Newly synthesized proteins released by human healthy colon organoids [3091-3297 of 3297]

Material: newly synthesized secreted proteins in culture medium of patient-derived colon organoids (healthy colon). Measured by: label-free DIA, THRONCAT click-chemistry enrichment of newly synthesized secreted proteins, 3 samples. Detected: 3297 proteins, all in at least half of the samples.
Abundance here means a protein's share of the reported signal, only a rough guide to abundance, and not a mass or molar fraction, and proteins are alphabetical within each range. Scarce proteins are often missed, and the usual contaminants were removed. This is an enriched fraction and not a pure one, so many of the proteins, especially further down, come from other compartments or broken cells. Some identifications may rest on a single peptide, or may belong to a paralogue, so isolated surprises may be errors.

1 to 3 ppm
ACP5 (Tartrate-resistant acid phosphatase type 5): usual location: lysosome; ADGRA3 (Adhesion G protein-coupled receptor A3): usual location: membrane; ADGRE5 (Adhesion G protein-coupled receptor E5): usual location: cell membrane and secreted; AGO1.2; ALPG (Alkaline phosphatase, germ cell type): usual location: cell membrane; ANPEP (Aminopeptidase N): usual location: cell membrane; ATP1A1.1; B3GNT5 (Lactosylceramide 1,3-N-acetyl-beta-D-glucosaminyltransferase): usual location: Golgi; B4GALT7 (Beta-1,4-galactosyltransferase 7): usual location: Golgi.
BAMBI (BMP and activin membrane-bound inhibitor homolog): usual location: membrane; BCL10 (B-cell lymphoma/leukemia 10): usual location: cytoplasm and perinuclear region; BICD2 (Protein bicaudal D homolog 2): usual location: Golgi and cytoplasm; BMP6 (Bone morphogenetic protein 6): usual location: secreted; BOLA1 (BolA-like protein 1): usual location: mitochondrion; BRCC3 (Lys-63-specific deubiquitinase BRCC36): usual location: nucleus and cytoplasm; C6orf132 (Uncharacterized protein C6orf132); CALCA.1; CAPN7 (Calpain-7): usual location: nucleus.
CBS (Cystathionine beta-synthase): usual location: cytoplasm and nucleus; CCDC134 (Coiled-coil domain-containing protein 134): usual location: endoplasmic reticulum and secreted; CCDC50 (Coiled-coil domain-containing protein 50): usual location: cytoplasm; CCL5 (C-C motif chemokine 5): usual location: secreted; CDH24 (Cadherin-24): usual location: cell membrane; CERT1 (Ceramide transfer protein): usual location: cytoplasm and Golgi; CGN (Cingulin): usual location: cell junction and tight junction; CHCHD4 (Mitochondrial intermembrane space import and assembly protein 40): usual location: mitochondrion; CHMP4C (Charged multivesicular body protein 4c): usual location: cytoplasm and cytosol.
CHST14 (Carbohydrate sulfotransferase 14): usual location: Golgi; CLDN3 (Claudin-3): usual location: cell junction and tight junction; COLGALT1 (Procollagen galactosyltransferase 1): usual location: endoplasmic reticulum; CSF2RA (Granulocyte-macrophage colony-stimulating factor receptor subunit alpha): usual location: cell membrane and secreted; CTHRC1 (Collagen triple helix repeat-containing protein 1): usual location: secreted and extracellular space; CUTC (Copper homeostasis protein cutC homolog): usual location: cytoplasm and nucleus; DBN1 (Drebrin): usual location: cytoplasm and cell projection; DCTN4 (Dynactin subunit 4): usual location: cytoplasm and cytoskeleton; DEFB1 (Beta-defensin 1): usual location: secreted and membrane.
DERPC (Decreased expression in renal and prostate cancer protein): usual location: nucleus; DIP2A (Disco-interacting protein 2 homolog A): usual location: cell membrane and mitochondrion; DIS3 (Exosome complex exonuclease RRP44): usual location: cytoplasm and nucleus; DLGAP4 (Disks large-associated protein 4): usual location: membrane; DTYMK (Thymidylate kinase); EDAR (Tumor necrosis factor receptor superfamily member EDAR): usual location: membrane; EFEMP1 (EGF-containing fibulin-like extracellular matrix protein 1): usual location: secreted and extracellular space; EFEMP2 (EGF-containing fibulin-like extracellular matrix protein 2): usual location: secreted and extracellular space; EFNA4 (Ephrin-A4): usual location: cell membrane and secreted.
EIPR1 (EARP and GARP complex-interacting protein 1): usual location: Golgi; ERV3-1 (Endogenous retrovirus group 3 member 1 Env polyprotein): usual location: virion; ESYT2 (Extended synaptotagmin-2): usual location: cell membrane and endoplasmic reticulum; FAM107B (Protein FAM107B); FAM171A1 (Protein FAM171A1): usual location: cell membrane; FUT4 (Alpha-(1,3)-fucosyltransferase 4): usual location: Golgi; GALNT12.1; GATA6 (Transcription factor GATA-6): usual location: nucleus; GINM1 (Glycoprotein integral membrane protein 1): usual location: membrane.
GLIPR2 (Golgi-associated plant pathogenesis-related protein 1): usual location: Golgi; GNAI1.1; GNPTAB (N-acetylglucosamine-1-phosphotransferase subunits alpha/beta): usual location: Golgi; GPR15LG (Protein GPR15LG): usual location: secreted; HAAO (3-hydroxyanthranilate 3,4-dioxygenase): usual location: cytoplasm and cytosol; HDAC1 (Histone deacetylase 1): usual location: nucleus; HDGFL2 (Hepatoma-derived growth factor-related protein 2): usual location: nucleus and cytoplasm; HELZ2 (3'-5' exoribonuclease HELZ2): usual location: cytoplasm; HSPA1L.1.
IGSF9 (Protein turtle homolog A): usual location: cell membrane and synapse; IHH (Indian hedgehog protein): usual location: cell membrane and endoplasmic reticulum; INAFM2 (Putative transmembrane protein INAFM2): usual location: membrane; INHBA (Inhibin beta A chain): usual location: secreted; IPO4 (Importin-4): usual location: cytoplasm and nucleus; IRF2BP1 (Interferon regulatory factor 2-binding protein 1): usual location: nucleus; ITGA2 (Integrin alpha-2): usual location: membrane; ITPK1 (Inositol-tetrakisphosphate 1-kinase); KLK12 (Kallikrein-12): usual location: secreted.
KREMEN1 (Kremen protein 1): usual location: cell membrane; LARGE2 (Xylosyl- and glucuronyltransferase LARGE2): usual location: Golgi; LRIG3 (Leucine-rich repeats and immunoglobulin-like domains protein 3): usual location: cell membrane and cytoplasmic vesicle membrane; LRP5 (Low-density lipoprotein receptor-related protein 5): usual location: membrane and endoplasmic reticulum; LSM1 (U6 snRNA-associated Sm-like protein LSm1): usual location: cytoplasm and p-body; LTBP1.1; LTV1 (Protein LTV1 homolog): usual location: cytoplasm; LYPD6B (Ly6/PLAUR domain-containing protein 6B): usual location: cell membrane; MAN1A1.1.
MERTK (Tyrosine-protein kinase Mer): usual location: cell membrane; METRN (Meteorin): usual location: secreted; MOV10 (Helicase MOV-10): usual location: cytoplasm and p-body; MVB12B (Multivesicular body subunit 12B): usual location: endosome and late endosome membrane; MYOF (Myoferlin): usual location: cell membrane and nucleus; NAPG (Gamma-soluble NSF attachment protein): usual location: membrane and Golgi; NCK1.1; NCK2 (Cytoplasmic protein NCK2): usual location: cytoplasm and endoplasmic reticulum; NDNF (Protein NDNF): usual location: secreted.
NEDD4L (E3 ubiquitin-protein ligase NEDD4-like): usual location: cytoplasm and Golgi; NETO2 (Neuropilin and tolloid-like protein 2): usual location: membrane; NRXN3; NUDT12 (NAD-capped RNA hydrolase NUDT12): usual location: cytoplasm and peroxisome; NUDT4.1; OTUB2 (Ubiquitin thioesterase OTUB2); PCDHB14.1; PDP2 ([Pyruvate dehydrogenase [acetyl-transferring]]-phosphatase 2, mitochondrial): usual location: mitochondrion; PLA2G10 (Group 10 secretory phospholipase A2): usual location: secreted and lysosome.
PLXNA1.2; PLXNA3 (Plexin-A3): usual location: cell membrane; PLXNB1 (Plexin-B1): usual location: cell membrane and secreted; POLDIP2 (Polymerase delta-interacting protein 2): usual location: mitochondrion and nucleus; POLR2H (DNA-directed RNA polymerases I, II, and III subunit RPABC3): usual location: nucleus and nucleolus; PQBP1 (Polyglutamine-binding protein 1): usual location: nucleus and cytoplasmic granule; PRKAG1 (5'-AMP-activated protein kinase subunit gamma-1); PRKAR1A (cAMP-dependent protein kinase type I-alpha regulatory subunit): usual location: cell membrane; PRSS12 (Neurotrypsin): usual location: secreted.
QKI (KH domain-containing RNA-binding protein QKI): usual location: nucleus and cytoplasm; QRICH1 (Transcriptional regulator QRICH1): usual location: nucleus and cytoplasm; RAB11FIP1 (Rab11 family-interacting protein 1): usual location: recycling endosome and cytoplasmic vesicle; RAB4A (Ras-related protein Rab-4A): usual location: membrane and cytoplasm; RAP1B (Ras-related protein Rap-1b): usual location: cell membrane and cytoplasm; RBM47 (RNA-binding protein 47): usual location: nucleus and cytoplasm; RSL1D1 (Ribosomal L1 domain-containing protein 1): usual location: nucleus and nucleolus; SAP18 (Histone deacetylase complex subunit SAP18): usual location: nucleus and cytoplasm; SCRN2 (Secernin-2).
SEMA3G (Semaphorin-3G): usual location: secreted; SGSH (N-sulphoglucosamine sulphohydrolase): usual location: lysosome; SHC1 (SHC-transforming protein 1): usual location: cytoplasm and cell junction; SHISA5 (Protein shisa-5): usual location: endoplasmic reticulum and nucleus; SLC38A10 (Solute carrier family 38 member 10): usual location: membrane; SNED1 (Sushi, nidogen and EGF-like domain-containing protein 1): usual location: secreted and extracellular space; SNTB1 (Beta-1-syntrophin): usual location: cell membrane and sarcolemma; SNW1 (SNW domain-containing protein 1): usual location: nucleus; SRC.1.
SRSF2 (Serine/arginine-rich splicing factor 2): usual location: nucleus and nucleoplasm; SWAP70 (Switch-associated protein 70): usual location: cytoplasm and cell membrane; TK1 (Thymidine kinase, cytosolic): usual location: cytoplasm; TMPRSS4 (Transmembrane protease serine 4): usual location: cell membrane and secreted; TOMM22 (Mitochondrial import receptor subunit TOM22 homolog): usual location: mitochondrion; TRABD2A.1; TSPAN1 (Tetraspanin-1): usual location: cell membrane and lysosome; TXNDC16 (Thioredoxin domain-containing protein 16): usual location: secreted and endoplasmic reticulum; UBTF (Nucleolar transcription factor 1): usual location: nucleus and nucleolus.
UEVLD (Ubiquitin-conjugating enzyme E2 variant 3); URI1 (Unconventional prefoldin RPB5 interactor 1): usual location: nucleus and cytoplasm; USP9X (Ubiquitin carboxyl-terminal hydrolase 9X): usual location: cytoplasm and cytosol; USP9X.1; VPS28 (Vacuolar protein sorting-associated protein 28 homolog): usual location: cell membrane and late endosome membrane; WBP11 (WW domain-binding protein 11): usual location: nucleus and cytoplasm; WDR44 (WD repeat-containing protein 44): usual location: cytoplasm and cytosol; WDR91 (WD repeat-containing protein 91): usual location: early endosome membrane and late endosome membrane; WNT11 (Protein Wnt-11): usual location: secreted and extracellular space.
YY1 (Transcriptional repressor protein YY1): usual location: nucleus.

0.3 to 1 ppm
ABCF1 (ATP-binding cassette sub-family F member 1): usual location: cytoplasm and nucleus; ABLIM1 (Actin-binding LIM protein 1): usual location: cytoplasm and cytoskeleton; ARHGAP27 (Rho GTPase-activating protein 27): usual location: cytoplasm and membrane; ARL6IP4 (ADP-ribosylation factor-like protein 6-interacting protein 4): usual location: nucleus and nucleolus; C7orf25 (UPF0415 protein C7orf25); CD99L2 (CD99 antigen-like protein 2): usual location: cell membrane and cell junction; COA6 (Cytochrome c oxidase assembly factor 6 homolog): usual location: mitochondrion; COL10A1 (Collagen alpha-1(X) chain): usual location: secreted and extracellular space; COL2A1 (Collagen alpha-1(II) chain): usual location: secreted and extracellular space; CPS1 (Carbamoyl-phosphate synthase [ammonia], mitochondrial): usual location: mitochondrion and nucleus; CRYZL1 (Quinone oxidoreductase-like protein 1): usual location: early endosome; CYSRT1 (Cysteine-rich tail protein 1): usual location: cornified envelope; DMGDH (Dimethylglycine dehydrogenase, mitochondrial): usual location: mitochondrion; ELF1 (ETS-related transcription factor Elf-1): usual location: nucleus; EPN1 (Epsin-1): usual location: cytoplasm and cell membrane; FAM114A1 (Protein NOXP20): usual location: cytoplasm; FBLN5 (Fibulin-5): usual location: secreted and extracellular space; FHIT (Bis(5'-adenosyl)-triphosphatase): usual location: cytoplasm and mitochondrion; FKBP11 (Peptidyl-prolyl cis-trans isomerase FKBP11): usual location: membrane; GOLIM4 (Golgi integral membrane protein 4): usual location: Golgi and endosome membrane; GOLPH3L (Golgi phosphoprotein 3-like): usual location: Golgi; HDDC2 (5'-deoxynucleotidase HDDC2); HTRA2 (Serine protease HTRA2, mitochondrial): usual location: mitochondrion and endoplasmic reticulum; IFNGR1 (Interferon gamma receptor 1): usual location: cell membrane; LAGE3 (EKC/KEOPS complex subunit LAGE3): usual location: cytoplasm and nucleus; LYAR (Cell growth-regulating nucleolar protein): usual location: nucleus and nucleolus.
MAN1A2 (Mannosyl-oligosaccharide 1,2-alpha-mannosidase IB): usual location: Golgi; MEF2D (Myocyte-specific enhancer factor 2D): usual location: nucleus; MPI (Mannose-6-phosphate isomerase): usual location: cytoplasm; MRTFB (Myocardin-related transcription factor B): usual location: nucleus; MSI2 (RNA-binding protein Musashi homolog 2): usual location: cytoplasm; MYO1A.1; MYPN (Myopalladin): usual location: cytoplasm and nucleus; NDUFA7 (NADH dehydrogenase [ubiquinone] 1 alpha subcomplex subunit 7): usual location: mitochondrion; NFASC (Neurofascin): usual location: cell membrane and cell junction; NRM (Nurim): usual location: nucleus; NUDT3 (Diphosphoinositol polyphosphate phosphohydrolase 1): usual location: cytoplasm and nucleus; OPTN (Optineurin): usual location: cytoplasm and perinuclear region; PCDH20 (Protocadherin-20): usual location: cell membrane; PDLIM3 (PDZ and LIM domain protein 3): usual location: cytoplasm and myofibril; POTEE (POTE ankyrin domain family member E); POU2F1.1; PPP4R1 (Serine/threonine-protein phosphatase 4 regulatory subunit 1); PRKAG1.1; RARS2 (Probable arginine--tRNA ligase, mitochondrial): usual location: mitochondrion; RBCK1 (RanBP-type and C3HC4-type zinc finger-containing protein 1); REPIN1 (DNA-binding protein REPIN1): usual location: nucleus and cytoplasm; RND3 (Rho-related GTP-binding protein RhoE): usual location: Golgi; RPP30 (Ribonuclease P protein subunit p30): usual location: nucleus and nucleolus; SNAP23 (Synaptosomal-associated protein 23): usual location: cell membrane and synapse; SNRPF (Small nuclear ribonucleoprotein F): usual location: cytoplasm and cytosol; SRPRA (Signal recognition particle receptor subunit alpha): usual location: endoplasmic reticulum.
STAM2 (Signal transducing adapter molecule 2): usual location: cytoplasm and early endosome membrane; SYNJ2 (Synaptojanin-2): usual location: cytoplasm and cell membrane; SYT7 (Synaptotagmin-7): usual location: cell membrane and presynaptic cell membrane; TMED4.1; TNFRSF10C (Tumor necrosis factor receptor superfamily member 10C): usual location: cell membrane; TOR1AIP2; TRIP6 (Thyroid receptor-interacting protein 6): usual location: cytoplasm and cytoskeleton; VILL (Villin-like protein); WDR33 (pre-mRNA 3' end processing protein WDR33): usual location: nucleus; ZMYM4 (Zinc finger MYM-type protein 4).